# Gallus gallus PRPF3 U4/U6 small nuclear ribonucleoprotein Prp3

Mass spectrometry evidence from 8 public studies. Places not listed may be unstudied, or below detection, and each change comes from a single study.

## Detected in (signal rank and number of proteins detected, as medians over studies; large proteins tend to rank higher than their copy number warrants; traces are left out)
• bursa of Fabricius (Gallus gallus with Reticuloendotheliosis virus); no. 790 of 5600 (1 study)
• chondrogenic micromass culture; no. 1100 of 5900 (1 study)
• DT40 cells; no. 1100 of 5100 (2 studies, 1100 to 1200)
• midbrain; no. 2100 of 5800 (1 study)
• liver; no. 3300 of 5300 (1 study)
• brain; no. 4000 of 6300 (1 study)

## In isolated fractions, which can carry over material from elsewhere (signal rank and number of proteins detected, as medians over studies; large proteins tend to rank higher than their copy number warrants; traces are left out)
• DT40 cells, chromatin; no. 550 of 4200 (1 study)

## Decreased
• day 15 vs day 1 of chondrogenic culture — chondrogenic micromass cultures from chicken embryonic limb bud chondroprogenitor cells — 1.9-fold (n=3)
• day 6 vs day 1 of chondrogenic culture — chondrogenic micromass cultures from chicken embryonic limb bud chondroprogenitor cells — 3-fold (n=3)

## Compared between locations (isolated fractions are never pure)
• migrasomes (collagen) vs cell body — Gallus gallus embryo cells — 3-fold lower (n=3)
• migrasomes (trypsin) vs cell body — Gallus gallus embryo cells — 2.8-fold lower (n=2)